# Protein content of human trophectoderm stem cell whole lysates [1-231 of 3006]

Human trophectoderm stem cells were grown in culture and lysed whole. They model the outer epithelial layer of the blastocyst that attaches to the uterine lining at implantation. This lysate is the parent-cell reference for the vesicles these cells release and for the vesicles made from them by extrusion.

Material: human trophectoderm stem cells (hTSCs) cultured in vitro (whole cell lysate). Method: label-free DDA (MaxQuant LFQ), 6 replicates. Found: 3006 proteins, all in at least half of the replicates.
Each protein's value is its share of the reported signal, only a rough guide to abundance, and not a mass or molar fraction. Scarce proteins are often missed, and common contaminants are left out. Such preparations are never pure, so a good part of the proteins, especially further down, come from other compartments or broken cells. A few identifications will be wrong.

| Gene | Name | Amount (%) | Detected in | Known location |
| --- | --- | --- | --- | --- |
| VIM | Vimentin | 4.1 | 6/6 | cytoplasm and cytoskeleton |
| ACTB | Actin, cytoplasmic 1 | 3.1 | 6/6 | cytoplasm and cytoskeleton |
| MYH9 | Myosin-9 | 2.5 | 6/6 | cytoplasm and cytoskeleton |
| AHNAK | Neuroblast differentiation-associated protein AHNAK | 2 | 6/6 | nucleus |
| FLNA | Filamin-A | 1.8 | 6/6 |  |
| KRT8 | Keratin, type II cytoskeletal 8 | 1.8 | 6/6 | cytoplasm and nucleus |
| PKM | Pyruvate kinase PKM | 1.7 | 6/6 | cytoplasm and nucleus |
| ENO1 | Alpha-enolase | 1.5 | 6/6 | cytoplasm and cell membrane |
| HSPA5 | Endoplasmic reticulum chaperone BiP | 1.2 | 6/6 | endoplasmic reticulum and melanosome |
| GAPDH | Glyceraldehyde-3-phosphate dehydrogenase | 1.2 | 6/6 | cytoplasm and cytosol |
| ANXA2/ANXA2P2 | Annexin A2 | 1.2 | 6/6 | secreted and extracellular space |
| TUBA1B | Tubulin alpha-1B chain | 1.1 | 6/6 | cytoplasm and cytoskeleton |
| KRT18 | Keratin, type I cytoskeletal 18 | 1.1 | 6/6 | nucleus and cytoplasm |
| EEF1A1/EEF1A1P5 | Elongation factor 1-alpha 1 | 1 | 6/6 | cytoplasm and nucleus |
| HSP90AB1 | Heat shock protein HSP 90-beta | 1 | 6/6 | cytoplasm and melanosome |
| H4C1 | Histone H4 | 0.99 | 6/6 | nucleus and chromosome |
| HSPA8 | Heat shock cognate 71 kDa protein | 0.97 | 6/6 | cytoplasm and melanosome |
| H2AC14/H2AC12/H2AJ/… | Histone H2A type 1-J | 0.95 | 6/6 | nucleus and chromosome |
| TUBB4B | Tubulin beta-4B chain | 0.89 | 6/6 | cytoplasm and cytoskeleton |
| FLNB | Filamin-B | 0.88 | 6/6 | cytoplasm and cell cortex |
| FLNC | Filamin-C | 0.86 | 6/6 | cytoplasm and membrane |
| TLN1 | Talin-1 | 0.69 | 6/6 | cell projection and ruffle membrane |
| HSP90B1 | Endoplasmin | 0.66 | 6/6 | endoplasmic reticulum and sarcoplasmic reticulum lumen |
| ALDOA | Fructose-bisphosphate aldolase A | 0.62 | 6/6 | cytoplasm and myofibril |
| PFN1 | Profilin-1 | 0.61 | 6/6 | cytoplasm and cytoskeleton |
| LGALS1 | Galectin-1 | 0.6 | 6/6 | secreted and extracellular space |
| ACTN1 | Alpha-actinin-1 | 0.6 | 6/6 | cytoplasm and cytoskeleton |
| PLEC | Plectin | 0.6 | 6/6 | cytoplasm and cytoskeleton |
| EEF2 | Elongation factor 2 | 0.6 | 6/6 | cytoplasm and nucleus |
| VCL | Vinculin | 0.55 | 6/6 | cell membrane and cell junction |
| ANXA1 | Annexin A1 | 0.55 | 6/6 | nucleus and cytoplasm |
| HSPD1 | 60 kDa heat shock protein, mitochondrial | 0.53 | 6/6 | mitochondrion |
| LMNA | Prelamin-A/C | 0.53 | 6/6 | nucleus and nucleoplasm |
| CKAP4 | Cytoskeleton-associated protein 4 | 0.53 | 6/6 | endoplasmic reticulum and cell membrane |
| P4HB | Protein disulfide-isomerase | 0.51 | 6/6 | endoplasmic reticulum and melanosome |
| PGK1 | Phosphoglycerate kinase 1 | 0.5 | 6/6 | cytoplasm and cytosol |
| ATP5F1B | ATP synthase F(1) complex subunit beta, mitochondrial | 0.48 | 6/6 | mitochondrion |
| SERPINH1 | Serpin H1 | 0.46 | 6/6 | endoplasmic reticulum |
| LDHA | L-lactate dehydrogenase A chain | 0.46 | 6/6 | cytoplasm |
| PRDX1 | Peroxiredoxin-1 | 0.41 | 6/6 | cytoplasm and melanosome |
| EIF4A1 | Eukaryotic initiation factor 4A-I | 0.41 | 6/6 | cytoplasm and perinuclear region |
| PPIA | Peptidyl-prolyl cis-trans isomerase A | 0.4 | 6/6 | cytoplasm and secreted |
| ATP5F1A | ATP synthase F(1) complex subunit alpha, mitochondrial | 0.38 | 6/6 | mitochondrion and cell membrane |
| YWHAZ | 14-3-3 protein zeta/delta | 0.38 | 6/6 | cytoplasm and melanosome |
| CALM3/CALM2/CALM1 | Calmodulin-3 | 0.38 | 6/6 | cytoplasm and cytoskeleton |
| CLTC | Clathrin heavy chain 1 | 0.36 | 6/6 | cytoplasmic vesicle membrane and membrane |
| VCP | Transitional endoplasmic reticulum ATPase | 0.34 | 6/6 | cytoplasm and cytosol |
| ACTC1/ACTA1 | Actin, alpha cardiac muscle 1 | 0.34 | 6/6 | cytoplasm and cytoskeleton |
| RPLP2 | Large ribosomal subunit protein P2 | 0.32 | 6/6 |  |
| MYL6 | Myosin light polypeptide 6 | 0.32 | 6/6 |  |
| KRT19 | Keratin, type I cytoskeletal 19 | 0.32 | 6/6 |  |
| MVP | Major vault protein | 0.31 | 6/6 | cytoplasm and nucleus |
| FASN | Fatty acid synthase | 0.31 | 6/6 | cytoplasm and melanosome |
| IQGAP1 | Ras GTPase-activating-like protein IQGAP1 | 0.31 | 6/6 | cell membrane and nucleus |
| RPS27A/UBC/UBB | Ubiquitin-ribosomal protein eS31 fusion protein | 0.3 | 6/6 | cytoplasm and nucleus |
| ACTN4 | Alpha-actinin-4 | 0.3 | 6/6 | nucleus and cytoplasm |
| DYNC1H1 | Cytoplasmic dynein 1 heavy chain 1 | 0.3 | 6/6 | cytoplasm and cytoskeleton |
| PDIA3 | Protein disulfide-isomerase A3 | 0.3 | 6/6 | endoplasmic reticulum and melanosome |
| ANXA5 | Annexin A5 | 0.29 | 6/6 |  |
| CALR | Calreticulin | 0.29 | 6/6 | endoplasmic reticulum and cytoplasm |
| TPI1 | Triosephosphate isomerase | 0.28 | 6/6 | cytoplasm |
| PRDX6 | Peroxiredoxin-6 | 0.28 | 6/6 | cytoplasm and lysosome |
| RPS3 | Small ribosomal subunit protein uS3 | 0.28 | 6/6 | cytoplasm and nucleus |
| PPIB | Peptidyl-prolyl cis-trans isomerase B | 0.27 | 6/6 | virion and endoplasmic reticulum |
| CFL1 | Cofilin-1 | 0.27 | 6/6 | nucleus and cytoplasm |
| MAP4 | Microtubule-associated protein 4 | 0.26 | 6/6 | cytoplasm and cytoskeleton |
| HSPB1 | Heat shock protein beta-1 | 0.25 | 6/6 | cytoplasm and nucleus |
| NPM1 | Nucleophosmin | 0.24 | 6/6 | nucleus and nucleolus |
| NCL | Nucleolin | 0.24 | 6/6 | nucleus and nucleolus |
| H2BC21/H2BC3/H2BC17/… | Histone H2B type 2-E | 0.24 | 6/6 | nucleus and chromosome |
| TUBB | Tubulin beta chain | 0.23 | 6/6 | cytoplasm and cytoskeleton |
| PDIA4 | Protein disulfide-isomerase A4 | 0.23 | 6/6 | endoplasmic reticulum and melanosome |
| PDLIM1 | PDZ and LIM domain protein 1 | 0.23 | 6/6 | cytoplasm and cytoskeleton |
| CAP1 | Adenylyl cyclase-associated protein 1 | 0.23 | 6/6 | cell membrane |
| MSN | Moesin | 0.23 | 6/6 | cell membrane and cytoplasm |
| ARHGDIA | Rho GDP-dissociation inhibitor 1 | 0.23 | 6/6 | cytoplasm |
| TKT | Transketolase | 0.22 | 6/6 |  |
| NME1/NME2 | Nucleoside diphosphate kinase A | 0.22 | 6/6 | cytoplasm and nucleus |
| TAGLN | Transgelin | 0.22 | 6/6 | cytoplasm |
| COL6A3 | Collagen alpha-3(VI) chain | 0.22 | 6/6 | secreted and extracellular space |
| ANXA6 | Annexin A6 | 0.22 | 6/6 | cytoplasm and melanosome |
| FN1 | Fibronectin | 0.22 | 6/6 | secreted and extracellular space |
| HNRNPK | Heterogeneous nuclear ribonucleoprotein K | 0.22 | 6/6 | cytoplasm and nucleus |
| PDIA6 | Protein disulfide-isomerase A6 | 0.21 | 6/6 | endoplasmic reticulum and cell membrane |
| HSP90AA1 | Heat shock protein HSP 90-alpha | 0.21 | 6/6 | nucleus and cytoplasm |
| CALD1 | Caldesmon | 0.21 | 6/6 | cytoplasm and cytoskeleton |
| RPSA | Small ribosomal subunit protein uS2 | 0.21 | 6/6 | cell membrane and cytoplasm |
| TAGLN2 | Transgelin-2 | 0.2 | 6/6 |  |
| HSPA9 | Stress-70 protein, mitochondrial | 0.2 | 6/6 | mitochondrion and nucleus |
| CLIC1 | Chloride intracellular channel protein 1 | 0.2 | 6/6 | nucleus and cytoplasm |
| UBA1 | Ubiquitin-like modifier-activating enzyme 1 | 0.2 | 6/6 | cytoplasm and mitochondrion |
| VDAC1 | Non-selective voltage-gated ion channel VDAC1 | 0.19 | 6/6 | mitochondrion and cell membrane |
| TPM3 | Tropomyosin alpha-3 chain | 0.18 | 6/6 |  |
| MDH2 | Malate dehydrogenase, mitochondrial | 0.18 | 6/6 | mitochondrion |
| HSPA1B/HSPA1A | Heat shock 70 kDa protein 1B | 0.18 | 6/6 | cytoplasm and cytoskeleton |
| CCT8 | T-complex protein 1 subunit theta | 0.18 | 6/6 | cytoplasm and cytoskeleton |
| ACLY | ATP-citrate synthase | 0.18 | 6/6 | cytoplasm and cytosol |
| LDHB | L-lactate dehydrogenase B chain | 0.18 | 6/6 | cytoplasm and mitochondrion |
| TPM2 | Tropomyosin beta chain | 0.18 | 6/6 | cytoplasm and cytoskeleton |
| RTN4 | Reticulon-4 | 0.18 | 6/6 | endoplasmic reticulum and cell membrane |
| PLIN3 | Perilipin-3 | 0.18 | 6/6 | lipid droplet and endosome membrane |
| PGAM1 | Phosphoglycerate mutase 1 | 0.17 | 6/6 |  |
| GPI | Glucose-6-phosphate isomerase | 0.17 | 6/6 | cytoplasm and secreted |
| CD44 | CD44 antigen | 0.17 | 6/6 | cell membrane and cell projection |
| CCT2 | T-complex protein 1 subunit beta | 0.17 | 6/6 | cytoplasm |
| DPYSL2 | Dihydropyrimidinase-related protein 2 | 0.17 | 6/6 | cytoplasm and cytosol |
| SPTBN1 | Spectrin beta chain, non-erythrocytic 1 | 0.16 | 6/6 | cytoplasm and cytoskeleton |
| YWHAE | 14-3-3 protein epsilon | 0.16 | 6/6 | nucleus and cytoplasm |
| EEF1D | Elongation factor 1-delta | 0.16 | 6/6 | nucleus |
| VDAC2 | Non-selective voltage-gated ion channel VDAC2 | 0.15 | 6/6 | mitochondrion and membrane |
| RPS8 | Small ribosomal subunit protein eS8 | 0.15 | 6/6 | cytoplasm and membrane |
| UCHL1 | Ubiquitin carboxyl-terminal hydrolase isozyme L1 | 0.15 | 6/6 | cytoplasm and endoplasmic reticulum |
| WDR1 | WD repeat-containing protein 1 | 0.15 | 6/6 | cytoplasm and cytoskeleton |
| CCT4 | T-complex protein 1 subunit delta | 0.15 | 6/6 | cytoplasm and melanosome |
| HNRNPM | Heterogeneous nuclear ribonucleoprotein M | 0.15 | 6/6 | nucleus and nucleolus |
| RPL4 | Large ribosomal subunit protein uL4 | 0.14 | 6/6 | cytoplasm |
| GSTP1 | Glutathione S-transferase P | 0.14 | 6/6 | cytoplasm and mitochondrion |
| GANAB | Neutral alpha-glucosidase AB | 0.14 | 6/6 | endoplasmic reticulum and Golgi |
| RPS9 | Small ribosomal subunit protein uS4 | 0.14 | 6/6 | cytoplasm and nucleus |
| TGM2 | Protein-glutamine gamma-glutamyltransferase 2 | 0.14 | 6/6 | cytoplasm and cytosol |
| RPLP0 | Large ribosomal subunit protein uL10 | 0.14 | 6/6 | nucleus and cytoplasm |
| COPA | Coatomer subunit alpha | 0.14 | 6/6 | cytoplasm and Golgi |
| RPS14 | Small ribosomal subunit protein uS11 | 0.14 | 6/6 | cytoplasm and nucleus |
| PRKDC | DNA-dependent protein kinase catalytic subunit | 0.14 | 6/6 | nucleus and nucleolus |
| PABPC1 | Polyadenylate-binding protein 1 | 0.14 | 6/6 | cytoplasm and stress granule |
| SPTAN1 | Spectrin alpha chain, non-erythrocytic 1 | 0.14 | 6/6 |  |
| MYL12A | Myosin regulatory light chain 12A | 0.13 | 6/6 |  |
| CCT3 | T-complex protein 1 subunit gamma | 0.13 | 6/6 | cytoplasm |
| PTBP1 | Polypyrimidine tract-binding protein 1 | 0.13 | 6/6 | nucleus |
| PLOD2 | Procollagen-lysine 5-dioxygenase | 0.13 | 6/6 |  |
| NAMPT | Nicotinamide phosphoribosyltransferase | 0.12 | 6/6 | nucleus and cytoplasm |
| TUBB6 | Tubulin beta-6 chain | 0.12 | 6/6 | cytoplasm and cytoskeleton |
| CNN3 | Calponin-3 | 0.12 | 6/6 |  |
| RPL13 | Large ribosomal subunit protein eL13 | 0.12 | 6/6 | cytoplasm |
| YBX1 | Y-box-binding protein 1 | 0.12 | 6/6 | cytoplasm and nucleus |
| RPL7A | Large ribosomal subunit protein eL8 | 0.12 | 6/6 | cytoplasm |
| ALDOC | Fructose-bisphosphate aldolase C | 0.12 | 6/6 |  |
| MYOF | Myoferlin | 0.12 | 6/6 | cell membrane and nucleus |
| PFKP | ATP-dependent 6-phosphofructokinase, platelet type | 0.12 | 6/6 | cytoplasm |
| RPS6 | Small ribosomal subunit protein eS6 | 0.12 | 6/6 | cytoplasm and nucleus |
| EEF1G | Elongation factor 1-gamma | 0.12 | 6/6 |  |
| ITGB1 | Integrin beta-1 | 0.12 | 6/6 | cell membrane and cell projection |
| XRCC5 | X-ray repair cross-complementing protein 5 | 0.12 | 6/6 | nucleus and nucleolus |
| RPL18 | Large ribosomal subunit protein eL18 | 0.12 | 6/6 | cytoplasm and cytosol |
| RPL27 | Large ribosomal subunit protein eL27 | 0.12 | 6/6 | cytoplasm and cytosol |
| SND1 | Staphylococcal nuclease domain-containing protein 1 | 0.12 | 6/6 | cytoplasm and nucleus |
| RRBP1 | Ribosome-binding protein 1 | 0.12 | 6/6 | endoplasmic reticulum |
| CCT6A | T-complex protein 1 subunit zeta | 0.11 | 6/6 | cytoplasm |
| HNRNPH1 | Heterogeneous nuclear ribonucleoprotein H | 0.11 | 6/6 | nucleus and nucleoplasm |
| PTMA | Prothymosin alpha | 0.11 | 6/6 | nucleus |
| TALDO1 | Transaldolase | 0.11 | 6/6 | nucleus and cytoplasm |
| RACK1 | Small ribosomal subunit protein RACK1 | 0.11 | 6/6 | cell membrane and cytoplasm |
| PLS3 | Plastin-3 | 0.11 | 6/6 | cytoplasm |
| SYNCRIP | Heterogeneous nuclear ribonucleoprotein Q | 0.11 | 6/6 | cytoplasm and microsome |
| HSPA4 | Heat shock 70 kDa protein 4 | 0.11 | 6/6 | cytoplasm |
| XRCC6 | X-ray repair cross-complementing protein 6 | 0.11 | 6/6 | nucleus and chromosome |
| RPN1 | Dolichyl-diphosphooligosaccharide--protein glycosyltransferase subunit 1 | 0.11 | 6/6 | endoplasmic reticulum and melanosome |
| KPNB1 | Importin subunit beta-1 | 0.11 | 6/6 | cytoplasm and nucleus |
| RPS4X | Small ribosomal subunit protein eS4, X isoform | 0.1 | 6/6 | cytoplasm and nucleus |
| RPS17 | Small ribosomal subunit protein eS17 | 0.1 | 6/6 | cytoplasm and nucleus |
| RAN | GTP-binding nuclear protein Ran | 0.1 | 6/6 | nucleus and cytoplasm |
| RPS25 | Small ribosomal subunit protein eS25 | 0.1 | 6/6 | cytoplasm |
| GDI2 | Rab GDP dissociation inhibitor beta | 0.1 | 6/6 | cytoplasm and membrane |
| HNRNPU | Heterogeneous nuclear ribonucleoprotein U | 0.1 | 6/6 | nucleus and chromosome |
| TRIM28 | Transcription intermediary factor 1-beta | 0.1 | 6/6 | nucleus |
| ATP2A2 | Sarcoplasmic/endoplasmic reticulum calcium ATPase 2 | 0.1 | 6/6 | endoplasmic reticulum and sarcoplasmic reticulum membrane |
| HDLBP | Vigilin | 0.099 | 6/6 | cytoplasm and nucleus |
| COPB1 | Coatomer subunit beta | 0.098 | 6/6 | cytoplasm and Golgi |
| CANX | Calnexin | 0.098 | 6/6 | endoplasmic reticulum and mitochondrion |
| TCP1 | T-complex protein 1 subunit alpha | 0.097 | 6/6 | cytoplasm and cytosol |
| RPS15A | Small ribosomal subunit protein uS8 | 0.097 | 6/6 | cytoplasm and nucleus |
| CSE1L | Exportin-2 | 0.096 | 6/6 | cytoplasm and nucleus |
| CAVIN1 | Caveolae-associated protein 1 | 0.096 | 6/6 | membrane and caveola |
| MACF1 | Microtubule-actin cross-linking factor 1, isoforms 1/2/3/4/5 | 0.096 | 6/6 | cytoplasm and cytoskeleton |
| SLC25A6 | ADP/ATP translocase 3 | 0.095 | 6/6 | mitochondrion and membrane |
| RPL12 | Large ribosomal subunit protein uL11 | 0.095 | 6/6 | cytoplasm |
| HADHA | Trifunctional enzyme subunit alpha, mitochondrial | 0.094 | 6/6 | mitochondrion |
| SERPINE1 | Plasminogen activator inhibitor 1 | 0.094 | 6/6 | secreted |
| LRRC59 | Leucine-rich repeat-containing protein 59 | 0.093 | 6/6 | microsome membrane and endoplasmic reticulum |
| TPM4 | Tropomyosin alpha-4 chain | 0.093 | 6/6 | cytoplasm and cytoskeleton |
| PCBP1 | Poly(rC)-binding protein 1 | 0.092 | 6/6 | nucleus and cytoplasm |
| CCT5 | T-complex protein 1 subunit epsilon | 0.091 | 6/6 | cytoplasm and cytoskeleton |
| MAP1B | Microtubule-associated protein 1B | 0.091 | 6/6 | cytoplasm and cytoskeleton |
| PHB1 | Prohibitin 1 | 0.09 | 6/6 | mitochondrion and nucleus |
| EEF1B2 | Elongation factor 1-beta | 0.09 | 6/6 |  |
| RPL11 | Large ribosomal subunit protein uL5 | 0.089 | 5/6 | nucleus and nucleolus |
| RPS3A | Small ribosomal subunit protein eS1 | 0.089 | 6/6 | cytoplasm and nucleus |
| FSCN1 | Fascin | 0.089 | 6/6 | cytoplasm and cytosol |
| HNRNPA2B1 | Heterogeneous nuclear ribonucleoproteins A2/B1 | 0.089 | 6/6 | nucleus and nucleoplasm |
| COL12A1 | Collagen alpha-1(XII) chain | 0.087 | 6/6 | secreted and extracellular space |
| DHX9 | ATP-dependent RNA helicase A | 0.087 | 6/6 | nucleus and nucleoplasm |
| EIF5A/EIF5AL1 | Eukaryotic translation initiation factor 5A-1 | 0.087 | 6/6 | cytoplasm and nucleus |
| ASPH | Aspartyl/asparaginyl beta-hydroxylase | 0.087 | 6/6 | endoplasmic reticulum and sarcoplasmic reticulum membrane |
| HNRNPL | Heterogeneous nuclear ribonucleoprotein L | 0.087 | 6/6 | nucleus and nucleoplasm |
| HNRNPC | Heterogeneous nuclear ribonucleoproteins C1/C2 | 0.086 | 6/6 |  |
| RPL7 | Large ribosomal subunit protein uL30 | 0.085 | 6/6 | cytoplasm |
| WARS1 | Tryptophan--tRNA ligase, cytoplasmic | 0.085 | 6/6 | cytoplasm |
| RPN2 | Dolichyl-diphosphooligosaccharide--protein glycosyltransferase subunit 2 | 0.084 | 6/6 | endoplasmic reticulum |
| RPS13 | Small ribosomal subunit protein uS15 | 0.083 | 6/6 | cytoplasm and nucleus |
| SQOR | Sulfide:quinone oxidoreductase, mitochondrial | 0.083 | 6/6 | mitochondrion |
| HSPE1 | 10 kDa heat shock protein, mitochondrial | 0.083 | 6/6 | mitochondrion |
| RAB1B/RAB1C | Ras-related protein Rab-1B | 0.082 | 6/6 | cytoplasm and membrane |
| HYOU1 | Hypoxia up-regulated protein 1 | 0.082 | 6/6 | endoplasmic reticulum |
| RPS2 | Small ribosomal subunit protein uS5 | 0.081 | 6/6 | cytoplasm and nucleus |
| EZR | Ezrin | 0.081 | 6/6 | apical cell membrane and cell projection |
| PPP2R1A | Serine/threonine-protein phosphatase 2A 65 kDa regulatory subunit A alpha isoform | 0.081 | 6/6 | cytoplasm and nucleus |
| CYB5R3 | NADH-cytochrome b5 reductase 3 | 0.081 | 6/6 | endoplasmic reticulum and mitochondrion |
| YWHAB | 14-3-3 protein beta/alpha | 0.079 | 6/6 | cytoplasm and melanosome |
| STAT1 | Signal transducer and activator of transcription 1-alpha/beta | 0.079 | 6/6 | cytoplasm and nucleus |
| CCT7 | T-complex protein 1 subunit eta | 0.079 | 6/6 | cytoplasm |
| ATP1A1 | Sodium/potassium-transporting ATPase subunit alpha-1 | 0.079 | 6/6 | cell membrane and basolateral cell membrane |
| NES | Nestin | 0.078 | 6/6 |  |
| VAT1 | Synaptic vesicle membrane protein VAT-1 homolog | 0.077 | 6/6 | cytoplasm and mitochondrion |
| GLUD1/GLUD2 | Glutamate dehydrogenase 1, mitochondrial | 0.077 | 6/6 | mitochondrion and endoplasmic reticulum |
| ARF4 | ADP-ribosylation factor 4 | 0.076 | 6/6 | Golgi and membrane |
| TPT1 | Translationally-controlled tumor protein | 0.076 | 6/6 | cytoplasm |
| UGDH | UDP-glucose 6-dehydrogenase | 0.076 | 6/6 |  |
| NIBAN2 | Protein Niban 2 | 0.076 | 6/6 | cytoplasm and cytosol |
| ILF2 | Interleukin enhancer-binding factor 2 | 0.076 | 6/6 | nucleus and nucleolus |
| P4HA1 | Prolyl 4-hydroxylase subunit alpha-1 | 0.075 | 6/6 | endoplasmic reticulum |
| COPG1 | Coatomer subunit gamma-1 | 0.074 | 6/6 | cytoplasm and Golgi |
| STIP1 | Stress-induced-phosphoprotein 1 | 0.074 | 6/6 | cytoplasm and nucleus |
| DDX17 | Probable ATP-dependent RNA helicase DDX17 | 0.073 | 6/6 | nucleus and nucleolus |
| NAP1L1 | Nucleosome assembly protein 1-like 1 | 0.073 | 6/6 | nucleus and melanosome |
| SEPTIN2 | Septin-2 | 0.072 | 6/6 | cytoplasm and cytoskeleton |
| RPS12 | Small ribosomal subunit protein eS12 | 0.072 | 6/6 | cytoplasm and nucleus |
| PDCD6IP | Programmed cell death 6-interacting protein | 0.072 | 6/6 | cytoplasm and cytosol |
| PRKCSH | Glucosidase 2 subunit beta | 0.072 | 6/6 | endoplasmic reticulum |
| RPL22 | Large ribosomal subunit protein eL22 | 0.071 | 6/6 | cytoplasm |
| MYH10 | Myosin-10 | 0.071 | 6/6 | cell projection and lamellipodium |
| RPS16 | Small ribosomal subunit protein uS9 | 0.071 | 6/6 | cytoplasm and nucleus |

Vimentin heads the list, and keratins 8, 18 and 19 also rank high, so these cells carry both mesenchymal and epithelial intermediate filaments. Glycolytic enzymes (pyruvate kinase, enolase, GAPDH, aldolase A, PGK1, LDHA) and the chaperones BiP, HSP90 and HSC70 are prominent, as expected for cultured proliferating cells.